Title: Protein content of human ALL-SIL T-cell acute lymphoblastic leukemia cells [1-411 of 3294]

ALL-SIL is a catalogue cell line established from human T-cell acute lymphoblastic leukemia (T-ALL) and is known to carry the NUP214-ABL1 kinase fusion. Cells were grown in RPMI medium with fetal bovine serum, harvested in exponential growth and lysed in urea. The digested whole-cell lysate was analysed by label-free mass spectrometry as a protein reference for a kinase-focused phosphoproteomic study.

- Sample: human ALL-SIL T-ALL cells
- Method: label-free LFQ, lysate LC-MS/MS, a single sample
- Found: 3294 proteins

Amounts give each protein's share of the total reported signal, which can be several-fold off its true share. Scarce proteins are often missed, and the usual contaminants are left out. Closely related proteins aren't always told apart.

Rank	Gene	Protein	Abundance (%)
1	ACTG1	Actin, cytoplasmic 2	4.3
2	TUBA1B/TUBA4B	Tubulin alpha-1B chain	2.6
3	H4C1	Histone H4	2.2
4	TUBB4B	Tubulin beta-4B chain	1.9
5	ENO1	Alpha-enolase	1.8
6	HSP90AA1/HSP90AA5P/HSP90AA2P	Heat shock protein HSP 90-alpha	1.7
7	GAPDH/GAPDHS	Glyceraldehyde-3-phosphate dehydrogenase	1.5
8	H2BC5	Histone H2B type 1-D	1.3
9	PPIA/PPIAL4F/PPIAL4C/…	Peptidyl-prolyl cis-trans isomerase A	1.3
10	HSPA8/HSPA2	Heat shock cognate 71 kDa protein	1.2
11	H2AC14/H2AC12/H2AJ/…	Histone H2A type 1-J	1.1
12	EEF1A1/EEF1A1P5	Elongation factor 1-alpha 1	1
13	PGK1/PGK2	Phosphoglycerate kinase 1	0.98
14	HNRNPA2B1	Heterogeneous nuclear ribonucleoproteins A2/B1	0.94
15	HSP90AB1/HSP90AB3P	Heat shock protein HSP 90-beta	0.94
16	ALDOA/ALDOB	Fructose-bisphosphate aldolase A	0.91
17	TMSB4X	Thymosin beta-4	0.85
18	HNRNPA1/HNRNPA1L2	Heterogeneous nuclear ribonucleoprotein A1	0.66
19	CFL1	Cofilin-1	0.66
20	LDHA/LDHAL6A/LDHC	L-lactate dehydrogenase A chain	0.61
21	VIM/DES/PRPH/…	Vimentin	0.59
22	TUBB/TUBB8B	Tubulin beta chain	0.59
23	YWHAZ	14-3-3 protein zeta/delta	0.54
24	HNRNPK	Heterogeneous nuclear ribonucleoprotein K	0.54
25	HMGB1/HMGB1P1	High mobility group protein B1	0.52
26	LCP1	Plastin-2	0.49
27	EEF2	Elongation factor 2	0.47
28	PKM/PKLR	Pyruvate kinase PKM	0.45
29	GSTP1	Glutathione S-transferase P	0.45
30	LDHB	L-lactate dehydrogenase B chain	0.44
31	HNRNPU	Heterogeneous nuclear ribonucleoprotein U	0.43
32	MYH9/ACIN1/MYH7/…	Myosin-9	0.43
33	PFN1	Profilin-1	0.42
34	H3C1/H3-4/H3-5	Histone H3.1	0.41
35	NCL	Nucleolin	0.4
36	IDH2	Isocitrate dehydrogenase [NADP], mitochondrial	0.4
37	TFRC	Transferrin receptor protein 1	0.39
38	MSN	Moesin	0.39
39	STMN1	Stathmin	0.37
40	HSPD1	60 kDa heat shock protein, mitochondrial	0.37
41	ATP5F1B	ATP synthase F(1) complex subunit beta, mitochondrial	0.37
42	NME2/NME2P1	Nucleoside diphosphate kinase B	0.36
43	TPI1	Triosephosphate isomerase	0.34
44	TMSB10	Thymosin beta-10	0.34
45	TPM3	Tropomyosin alpha-3 chain	0.33
46	CALM3/CALM2/CALM1/…	Calmodulin-3	0.33
47	HNRNPM	Heterogeneous nuclear ribonucleoprotein M	0.3
48	HNRNPL	Heterogeneous nuclear ribonucleoprotein L	0.3
49	TKT	Transketolase	0.3
50	TUBB8	Tubulin beta-8 chain	0.29
51	HNRNPH1	Heterogeneous nuclear ribonucleoprotein H	0.29
52	WDR1	WD repeat-containing protein 1	0.29
53	PRKDC	DNA-dependent protein kinase catalytic subunit	0.28
54	RACK1	Small ribosomal subunit protein RACK1	0.28
55	RAN	GTP-binding nuclear protein Ran	0.27
56	LMNB1	Lamin-B1	0.27
57	HNRNPC	Heterogeneous nuclear ribonucleoproteins C1/C2	0.27
58	MDH2	Malate dehydrogenase, mitochondrial	0.26
59	PCNA	Proliferating cell nuclear antigen	0.26
60	CSE1L	Exportin-2	0.26
61	HNRNPD	Heterogeneous nuclear ribonucleoprotein D0	0.25
62	NPM1	Nucleophosmin	0.25
63	TRIM28	Transcription intermediary factor 1-beta	0.25
64	PRDX1	Peroxiredoxin-1	0.25
65	ATP5F1A	ATP synthase F(1) complex subunit alpha, mitochondrial	0.24
66	HNRNPA3	Heterogeneous nuclear ribonucleoprotein A3	0.24
67	ANXA6	Annexin A6	0.24
68	EIF4A1	Eukaryotic initiation factor 4A-I	0.24
69	CLTC	Clathrin heavy chain 1	0.23
70	PDIA3	Protein disulfide-isomerase A3	0.23
71	HMGB2	High mobility group protein B2	0.23
72	H1-2	Histone H1.2	0.23
73	DPYSL2	Dihydropyrimidinase-related protein 2	0.22
74	TLN1	Talin-1	0.22
75	SOD1	Superoxide dismutase [Cu-Zn]	0.22
76	CALR	Calreticulin	0.22
77	RPSA	Small ribosomal subunit protein uS2	0.22
78	MCM2	DNA replication licensing factor MCM2	0.22
79	PHGDH	D-3-phosphoglycerate dehydrogenase	0.22
80	NAP1L1	Nucleosome assembly protein 1-like 1	0.22
81	HSPA5	Endoplasmic reticulum chaperone BiP	0.21
82	ARHGDIB	Rho GDP-dissociation inhibitor 2	0.21
83	CCT3	T-complex protein 1 subunit gamma	0.21
84	MIF	Macrophage migration inhibitory factor	0.21
85	CORO1A	Coronin-1A	0.21
86	MCM6	DNA replication licensing factor MCM6	0.2
87	DDX17	Probable ATP-dependent RNA helicase DDX17	0.2
88	SFPQ	Splicing factor, proline- and glutamine-rich	0.2
89	PABPC1/PABPC3/PABPC1L	Polyadenylate-binding protein 1	0.2
90	PTBP1	Polypyrimidine tract-binding protein 1	0.2
91	FLNA	Filamin-A	0.2
92	CCT8	T-complex protein 1 subunit theta	0.2
93	DDX39B	Spliceosome RNA helicase DDX39B	0.2
94	CCT2	T-complex protein 1 subunit beta	0.2
95	MCM7	DNA replication licensing factor MCM7	0.2
96	PA2G4	Proliferation-associated protein 2G4	0.19
97	RPL4	Large ribosomal subunit protein uL4	0.19
98	H2BC21/H2BC11/H2BC3/…	Histone H2B type 2-E	0.19
99	VCP	Transitional endoplasmic reticulum ATPase	0.18
100	MCM4/MCM8	DNA replication licensing factor MCM4	0.18
101	PAICS	Bifunctional phosphoribosylaminoimidazole carboxylase/phosphoribosylaminoimidazole succinocarboxamide synthetase	0.18
102	GDI2	Rab GDP dissociation inhibitor beta	0.18
103	H1-5	Histone H1.5	0.18
104	SPTBN1	Spectrin beta chain, non-erythrocytic 1	0.18
105	DHX9	ATP-dependent RNA helicase A	0.18
106	MCM3	DNA replication licensing factor MCM3	0.18
107	TAGLN2/TAGLN3	Transgelin-2	0.17
108	PSME1	Proteasome activator complex subunit 1	0.17
109	YWHAE	14-3-3 protein epsilon	0.17
110	PEBP1	Phosphatidylethanolamine-binding protein 1	0.17
111	XRCC5	X-ray repair cross-complementing protein 5	0.17
112	CCT5	T-complex protein 1 subunit epsilon	0.17
113	GPI	Glucose-6-phosphate isomerase	0.16
114	PGAM1/PGAM2/PGAM4	Phosphoglycerate mutase 1	0.16
115	SLC25A5/SLC25A31	ADP/ATP translocase 2	0.16
116	HNRNPF	Heterogeneous nuclear ribonucleoprotein F	0.16
117	ILF3	Interleukin enhancer-binding factor 3	0.16
118	UBA1	Ubiquitin-like modifier-activating enzyme 1	0.16
119	PCBP2	Poly(rC)-binding protein 2	0.16
120	STIP1	Stress-induced-phosphoprotein 1	0.16
121	HSPE1	10 kDa heat shock protein, mitochondrial	0.15
122	EVL	Ena/VASP-like protein	0.15
123	MTHFD1	C-1-tetrahydrofolate synthase, cytoplasmic	0.15
124	TCP1	T-complex protein 1 subunit alpha	0.15
125	TUBB2A	Tubulin beta-2A chain	0.15
126	ADA	Adenosine deaminase	0.15
127	ACTN4/ACTN3	Alpha-actinin-4	0.15
128	VDAC1	Non-selective voltage-gated ion channel VDAC1	0.15
129	RCC2	Protein RCC2	0.15
130	NONO	Non-POU domain-containing octamer-binding protein	0.15
131	XRCC6	X-ray repair cross-complementing protein 6	0.15
132	KHSRP	Far upstream element-binding protein 2	0.15
133	EEF1G	Elongation factor 1-gamma	0.15
134	RBBP4	Histone-binding protein RBBP4	0.15
135	SYNCRIP	Heterogeneous nuclear ribonucleoprotein Q	0.15
136	FABP5/FABP5P3	Fatty acid-binding protein 5	0.14
137	RPLP2/RPLP1	Large ribosomal subunit protein P2	0.14
138	PPA1	Inorganic pyrophosphatase	0.14
139	HSP90B1/HSP90B2P	Endoplasmin	0.14
140	RPS8	Small ribosomal subunit protein eS8	0.14
141	IQGAP1	Ras GTPase-activating-like protein IQGAP1	0.14
142	GANAB	Neutral alpha-glucosidase AB	0.14
143	YBX1	Y-box-binding protein 1	0.14
144	DYNC1H1	Cytoplasmic dynein 1 heavy chain 1	0.14
145	EEF1D	Elongation factor 1-delta	0.14
146	HSPA9	Stress-70 protein, mitochondrial	0.14
147	SPTAN1	Spectrin alpha chain, non-erythrocytic 1	0.14
148	CCT7	T-complex protein 1 subunit eta	0.14
149	NASP	Nuclear autoantigenic sperm protein	0.14
150	EIF5A/EIF5AL1/EIF5A2	Eukaryotic translation initiation factor 5A-1	0.13
151	P4HB	Protein disulfide-isomerase	0.13
152	RPL6	Large ribosomal subunit protein eL6	0.13
153	ARHGDIA	Rho GDP-dissociation inhibitor 1	0.13
154	PRDX6	Peroxiredoxin-6	0.13
155	PTMA	Prothymosin alpha	0.12
156	RPS12	Small ribosomal subunit protein eS12	0.12
157	MCM5	DNA replication licensing factor MCM5	0.12
158	RPS3A	Small ribosomal subunit protein eS1	0.12
159	HINT1	Adenosine 5'-monophosphoramidase HINT1	0.12
160	PTGES3	Prostaglandin E synthase 3	0.12
161	TMPO	Lamina-associated polypeptide 2, isoform alpha	0.12
162	ATIC	Bifunctional purine biosynthesis protein ATIC	0.12
163	MATR3	Matrin-3	0.12
164	CAPZA1	F-actin-capping protein subunit alpha-1	0.12
165	MYL6	Myosin light polypeptide 6	0.12
166	RBBP7	Histone-binding protein RBBP7	0.12
167	RANBP1	Ran-specific GTPase-activating protein	0.11
168	PCBP1/PCBP4	Poly(rC)-binding protein 1	0.11
169	RPLP0/RPLP0P6	Large ribosomal subunit protein uL10	0.11
170	SEPTIN9	Septin-9	0.11
171	CCT6A	T-complex protein 1 subunit zeta	0.11
172	CCT4	T-complex protein 1 subunit delta	0.11
173	RPL5	Large ribosomal subunit protein uL18	0.11
174	PRPF19	Pre-mRNA-processing factor 19	0.11
175	SRSF3	Serine/arginine-rich splicing factor 3	0.11
176	IMPDH2	Inosine-5'-monophosphate dehydrogenase 2	0.1
177	ANP32A/ANP32D/ANP32CP	Acidic leucine-rich nuclear phosphoprotein 32 family member A	0.1
178	RPL3/RPL3L	Large ribosomal subunit protein uL3	0.1
179	ST13/ST13P4/ST13P5	Hsc70-interacting protein	0.1
180	TALDO1	Transaldolase	0.1
181	HSPH1	Heat shock protein 105 kDa	0.1
182	RPS3	Small ribosomal subunit protein uS3	0.1
183	ACOT7/ACOT7L	Cytosolic acyl coenzyme A thioester hydrolase	0.1
184	DDX5	Probable ATP-dependent RNA helicase DDX5	0.1
185	PRPS2	Ribose-phosphate pyrophosphokinase 2	0.1
186	CAPZB	F-actin-capping protein subunit beta	0.099
187	BLTP3A	Bridge-like lipid transfer protein family member 3A	0.099
188	MYH10	Myosin-10	0.099
189	PPP2R1A	Serine/threonine-protein phosphatase 2A 65 kDa regulatory subunit A alpha isoform	0.097
190	EPRS1	Bifunctional glutamate/proline--tRNA ligase	0.097
191	FASN	Fatty acid synthase	0.097
192	FKBP4	Peptidyl-prolyl cis-trans isomerase FKBP4	0.097
193	DUT	Deoxyuridine 5'-triphosphate nucleotidohydrolase, mitochondrial	0.096
194	KPNB1	Importin subunit beta-1	0.095
195	AHCY	Adenosylhomocysteinase	0.094
196	YWHAB	14-3-3 protein beta/alpha	0.094
197	SEPTIN6	Septin-6	0.094
198	SHMT2	Serine hydroxymethyltransferase, mitochondrial	0.093
199	YWHAQ	14-3-3 protein theta	0.092
200	ELAVL1/ELAVL2/ELAVL4	ELAV-like protein 1	0.092
201	PRDX3	Thioredoxin-dependent peroxide reductase, mitochondrial	0.092
202	UGP2	UTP--glucose-1-phosphate uridylyltransferase	0.091
203	NHERF1	Na(+)/H(+) exchange regulatory cofactor NHE-RF1	0.091
204	CACYBP	Calcyclin-binding protein	0.091
205	SND1	Staphylococcal nuclease domain-containing protein 1	0.091
206	UHRF1	E3 ubiquitin-protein ligase UHRF1	0.091
207	SF3B3	Splicing factor 3B subunit 3	0.091
208	HSPA4	Heat shock 70 kDa protein 4	0.09
209	ADH5	Alcohol dehydrogenase class-3	0.089
210	TXN	Thioredoxin	0.089
211	PGD	6-phosphogluconate dehydrogenase, decarboxylating	0.088
212	MDH1	Malate dehydrogenase, cytoplasmic	0.088
213	GLUD1/GLUD2	Glutamate dehydrogenase 1, mitochondrial	0.088
214	HNRNPA0	Heterogeneous nuclear ribonucleoprotein A0	0.087
215	RPS27A/UBB/UBC	Ubiquitin-ribosomal protein eS31 fusion protein	0.087
216	CAP1/CAP2	Adenylyl cyclase-associated protein 1	0.086
217	RPL12	Large ribosomal subunit protein uL11	0.086
218	SET	Protein SET	0.086
219	MYO1G	Unconventional myosin-Ig	0.085
220	TPT1/TPT1P8	Translationally-controlled tumor protein	0.084
221	SUPT16H	FACT complex subunit SPT16	0.084
222	PARP1	Poly [ADP-ribose] polymerase 1	0.084
223	RAC1	Ras-related C3 botulinum toxin substrate 1	0.083
224	YARS1	Tyrosine--tRNA ligase, cytoplasmic	0.083
225	ALYREF	THO complex subunit 4	0.083
226	SF3B2	Splicing factor 3B subunit 2	0.083
227	SSRP1	FACT complex subunit SSRP1	0.083
228	VDAC2	Non-selective voltage-gated ion channel VDAC2	0.083
229	GART	Trifunctional purine biosynthetic protein adenosine-3	0.083
230	FUS	RNA-binding protein FUS	0.082
231	GOT2	Aspartate aminotransferase, mitochondrial	0.082
232	SF3B1	Splicing factor 3B subunit 1	0.082
233	CLIC1	Chloride intracellular channel protein 1	0.081
234	FUBP1	Far upstream element-binding protein 1	0.08
235	RHOA/RHOB	Transforming protein RhoA	0.08
236	IPO5	Importin-5	0.08
237	CBX3	Chromobox protein homolog 3	0.08
238	SEPTIN7/SEPTIN14	Septin-7	0.08
239	RPS2	Small ribosomal subunit protein uS5	0.079
240	RPL27	Large ribosomal subunit protein eL27	0.079
241	NUMA1	Nuclear mitotic apparatus protein 1	0.079
242	SUB1	Activated RNA polymerase II transcriptional coactivator p15	0.079
243	RPL7	Large ribosomal subunit protein uL30	0.079
244	H2AZ2/H2AZ1	Histone H2A.V	0.078
245	SRSF1	Serine/arginine-rich splicing factor 1	0.078
246	ACTR3/ACTR3B/ACTR3C	Actin-related protein 3	0.078
247	SNRNP200	U5 small nuclear ribonucleoprotein 200 kDa helicase	0.077
248	RUVBL1	RuvB-like 1	0.076
249	MACROH2A1	Core histone macro-H2A.1	0.076
250	CAND1/CAND2	Cullin-associated NEDD8-dissociated protein 1	0.075
251	RPS4X	Small ribosomal subunit protein eS4, X isoform	0.075
252	RBMX/RBMXL2/RCOR2	RNA-binding motif protein, X chromosome	0.075
253	LRPPRC	Leucine-rich PPR motif-containing protein, mitochondrial	0.075
254	PSME2	Proteasome activator complex subunit 2	0.075
255	FBL	rRNA 2'-O-methyltransferase fibrillarin	0.074
256	RPL7A	Large ribosomal subunit protein eL8	0.073
257	ILF2	Interleukin enhancer-binding factor 2	0.073
258	PSMA6	Proteasome subunit alpha type-6	0.073
259	VDAC3	Non-selective voltage-gated ion channel VDAC3	0.073
260	RUVBL2	RuvB-like 2	0.072
261	GMPS	GMP synthase [glutamine-hydrolyzing]	0.071
262	PPP2CA	Serine/threonine-protein phosphatase 2A catalytic subunit alpha isoform	0.071
263	TRIM4	E3 ubiquitin-protein ligase TRIM4	0.07
264	CANX	Calnexin	0.07
265	PSMA7/PSMA8	Proteasome subunit alpha type-7	0.069
266	PSMA5	Proteasome subunit alpha type-5	0.069
267	PRDX2	Peroxiredoxin-2	0.068
268	PSMA1	Proteasome subunit alpha type-1	0.068
269	TPR	Nucleoprotein TPR	0.068
270	RPL13	Large ribosomal subunit protein eL13	0.068
271	HNRNPR	Heterogeneous nuclear ribonucleoprotein R	0.068
272	PRMT1/PRMT8	Protein arginine N-methyltransferase 1	0.068
273	CCAR2	Cell cycle and apoptosis regulator protein 2	0.068
274	MAPRE1	Microtubule-associated protein RP/EB family member 1	0.068
275	ERH	Enhancer of rudimentary homolog	0.067
276	DHX15	ATP-dependent RNA helicase DHX15	0.066
277	ARF1/ARF3	ADP-ribosylation factor 1	0.066
278	EIF4A3	Eukaryotic initiation factor 4A-III	0.066
279	EZR	Ezrin	0.066
280	EIF3A	Eukaryotic translation initiation factor 3 subunit A	0.066
281	DDB1	DNA damage-binding protein 1	0.066
282	MYL12A/MYL12B/MYL9	Myosin regulatory light chain 12A	0.065
283	DARS1	Aspartate--tRNA ligase, cytoplasmic	0.065
284	G3BP1	Ras GTPase-activating protein-binding protein 1	0.064
285	RPS18	Small ribosomal subunit protein uS13	0.064
286	FKBP1A	Peptidyl-prolyl cis-trans isomerase FKBP1A	0.064
287	SEPTIN2	Septin-2	0.063
288	PSAP	Prosaposin	0.063
289	PAK2	Serine/threonine-protein kinase PAK 2	0.063
290	UBE2N/UBE2NL	Ubiquitin-conjugating enzyme E2 N	0.063
291	CBX5	Chromobox protein homolog 5	0.062
292	PARK7	Parkinson disease protein 7	0.062
293	SRSF7	Serine/arginine-rich splicing factor 7	0.062
294	RPL30	Large ribosomal subunit protein eL30	0.062
295	ACLY	ATP-citrate synthase	0.062
296	PRKCSH	Glucosidase 2 subunit beta	0.061
297	APEX1	DNA repair nuclease/redox regulator APEX1	0.061
298	SNRPF	Small nuclear ribonucleoprotein F	0.061
299	PDCD6IP	Programmed cell death 6-interacting protein	0.061
300	IARS1	Isoleucine--tRNA ligase, cytoplasmic	0.06
301	TUFM	Elongation factor Tu, mitochondrial	0.06
302	EIF3B	Eukaryotic translation initiation factor 3 subunit B	0.06
303	ESD	S-formylglutathione hydrolase	0.06
304	PPIB	Peptidyl-prolyl cis-trans isomerase B	0.06
305	GLO1	Lactoylglutathione lyase	0.059
306	NUDC	Nuclear migration protein nudC	0.059
307	GMFG	Glia maturation factor gamma	0.059
308	GNAI2	Guanine nucleotide-binding protein G(i) subunit alpha-2	0.058
309	TBCA	Tubulin-specific chaperone A	0.057
310	RPS19	Small ribosomal subunit protein eS19	0.057
311	GSR	Glutathione reductase, mitochondrial	0.057
312	HNRNPDL	Heterogeneous nuclear ribonucleoprotein D-like	0.057
313	PPP1CA	Serine/threonine-protein phosphatase PP1-alpha catalytic subunit	0.057
314	EIF2S3/EIF2S3B	Eukaryotic translation initiation factor 2 subunit 3	0.057
315	RPL10/RPL10L	Large ribosomal subunit protein uL16	0.057
316	EEF1B2	Elongation factor 1-beta	0.056
317	LUC7L2	Putative RNA-binding protein Luc7-like 2	0.056
318	GNB1/GNB3	Guanine nucleotide-binding protein G(I)/G(S)/G(T) subunit beta-1	0.056
319	PRPF8	Pre-mRNA-processing-splicing factor 8	0.056
320	HDAC1	Histone deacetylase 1	0.056
321	ARPC1B	Actin-related protein 2/3 complex subunit 1B	0.056
322	PFKP	ATP-dependent 6-phosphofructokinase, platelet type	0.056
323	PDIA4	Protein disulfide-isomerase A4	0.055
324	FLNB	Filamin-B	0.055
325	EFTUD2	116 kDa U5 small nuclear ribonucleoprotein component	0.055
326	NAPA/NAPB	Alpha-soluble NSF attachment protein	0.055
327	SNRPD3	Small nuclear ribonucleoprotein Sm D3	0.054
328	S100A4	Protein S100-A4	0.054
329	SF3A1	Splicing factor 3A subunit 1	0.054
330	FEN1	Flap endonuclease 1	0.053
331	RPS6	Small ribosomal subunit protein eS6	0.053
332	UPF1	Regulator of nonsense transcripts 1	0.053
333	RPS9	Small ribosomal subunit protein uS4	0.053
334	GTF2I/GTF2IRD2/GTF2IRD2B	General transcription factor II-I	0.053
335	CHD4	Chromodomain-helicase-DNA-binding protein 4	0.053
336	RPL9	Large ribosomal subunit protein uL6	0.052
337	ACTR2	Actin-related protein 2	0.052
338	HCLS1	Hematopoietic lineage cell-specific protein	0.052
339	HNRNPUL1	Heterogeneous nuclear ribonucleoprotein U-like protein 1	0.052
340	G6PD	Glucose-6-phosphate 1-dehydrogenase	0.051
341	HDGF	Hepatoma-derived growth factor	0.051
342	ANP32B	Acidic leucine-rich nuclear phosphoprotein 32 family member B	0.051
343	PUF60	Poly(U)-binding-splicing factor PUF60	0.051
344	SAE1	SUMO-activating enzyme subunit 1	0.051
345	DDX6	Probable ATP-dependent RNA helicase DDX6	0.051
346	CAD/CPS1	Multifunctional protein CAD	0.051
347	RBM14	RNA-binding protein 14	0.05
348	H2AC6/H2AC25/H2AC4	Histone H2A type 1-C	0.05
349	COPA	Coatomer subunit alpha	0.05
350	DDX3X/DDX4	ATP-dependent RNA helicase DDX3X	0.05
351	YWHAG	14-3-3 protein gamma	0.05
352	PSMB8	Proteasome subunit beta type-8	0.05
353	RPL10A	Large ribosomal subunit protein uL1	0.05
354	RPS13	Small ribosomal subunit protein uS15	0.05
355	RALY	RNA-binding protein Raly	0.049
356	SNRPD2	Small nuclear ribonucleoprotein Sm D2	0.049
357	MTPN	Myotrophin	0.049
358	RPL18	Large ribosomal subunit protein eL18	0.048
359	TOP2A	DNA topoisomerase 2-alpha	0.048
360	PSMA3	Proteasome subunit alpha type-3	0.048
361	SMC3	Structural maintenance of chromosomes protein 3	0.048
362	FKBP5	Peptidyl-prolyl cis-trans isomerase FKBP5	0.048
363	RPL17	Large ribosomal subunit protein uL22	0.048
364	KHDRBS1/KHDRBS2	KH domain-containing, RNA-binding, signal transduction-associated protein 1	0.048
365	SALL2	Sal-like protein 2	0.048
366	PSMD2	26S proteasome non-ATPase regulatory subunit 2	0.048
367	XPO1	Exportin-1	0.047
368	EIF3C	Eukaryotic translation initiation factor 3 subunit C	0.047
369	HPRT1	Hypoxanthine-guanine phosphoribosyltransferase	0.047
370	SNRPB	Small nuclear ribonucleoprotein-associated proteins B and B'	0.047
371	HNRNPH3	Heterogeneous nuclear ribonucleoprotein H3	0.047
372	SNU13	NHP2-like protein 1	0.047
373	HADH	Hydroxyacyl-coenzyme A dehydrogenase, mitochondrial	0.047
374	BUB3	Mitotic checkpoint protein BUB3	0.047
375	UBA2	SUMO-activating enzyme subunit 2	0.046
376	IMMT	MICOS complex subunit MIC60	0.046
377	SRSF6	Serine/arginine-rich splicing factor 6	0.046
378	RPS21	Small ribosomal subunit protein eS21	0.046
379	RPN1	Dolichyl-diphosphooligosaccharide--protein glycosyltransferase subunit 1	0.046
380	SMARCC1	SWI/SNF complex subunit SMARCC1	0.045
381	SMC1A	Structural maintenance of chromosomes protein 1A	0.045
382	EIF4H	Eukaryotic translation initiation factor 4H	0.045
383	PHB1	Prohibitin 1	0.045
384	RPL32	Large ribosomal subunit protein eL32	0.045
385	SAFB	Scaffold attachment factor B1	0.045
386	VARS1	Valine--tRNA ligase	0.045
387	USP7	Ubiquitin carboxyl-terminal hydrolase 7	0.045
388	RAB11B/RAB11A/RAB25	Ras-related protein Rab-11B	0.045
389	CAPG	Macrophage-capping protein	0.045
390	RPL21	Large ribosomal subunit protein eL21	0.045
391	PSMB1	Proteasome subunit beta type-1	0.045
392	RPS14	Small ribosomal subunit protein uS11	0.045
393	EWSR1	RNA-binding protein EWS	0.044
394	ARPC2	Actin-related protein 2/3 complex subunit 2	0.044
395	LSP1	Lymphocyte-specific protein 1	0.044
396	RPL23A	Large ribosomal subunit protein uL23	0.043
397	PSMA4	Proteasome subunit alpha type-4	0.043
398	RAB7A	Ras-related protein Rab-7a	0.043
399	AKR1A1	Aldo-keto reductase family 1 member A1	0.042
400	RPS20	Small ribosomal subunit protein uS10	0.042
401	CDK1/CDK3/CDK15/…	Cyclin-dependent kinase 1	0.042
402	RPL15	Large ribosomal subunit protein eL15	0.042
403	HNRNPAB	Heterogeneous nuclear ribonucleoprotein A/B	0.042
404	MAT2A/MAT1A	S-adenosylmethionine synthase isoform type-2	0.042
405	BANF1	Barrier-to-autointegration factor	0.042
406	SRSF2	Serine/arginine-rich splicing factor 2	0.042
407	EIF2S1	Eukaryotic translation initiation factor 2 subunit 1	0.042
408	RPS11	Small ribosomal subunit protein uS17	0.042
409	NUDT21	Cleavage and polyadenylation specificity factor subunit 5	0.042
410	ADAR	Double-stranded RNA-specific adenosine deaminase	0.042
411	MAP4	Microtubule-associated protein 4	0.041

The most abundant proteins are cytoskeletal, histone, glycolytic and chaperone proteins. Transferrin receptor and stathmin are both among the top fifty, which fits rapidly dividing cells with high iron uptake and active microtubule turnover.